## rabaptin, RAB GTPase binding effector protein 1 (RABEP1), Equus caballus [ENSECAP00000012348]

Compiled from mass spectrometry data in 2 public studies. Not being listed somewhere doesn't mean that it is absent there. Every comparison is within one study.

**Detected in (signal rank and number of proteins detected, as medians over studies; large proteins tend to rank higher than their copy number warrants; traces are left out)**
• myofibroblasts [no. 1200 of 3200 (1 study)]
• left ventricle [no. 1900 of 4500 (1 study)]
• right ventricle [no. 1900 of 4600 (1 study)]
• left atrium [no. 1900 of 4500 (1 study)]
• right atrium [no. 2000 of 4800 (1 study)]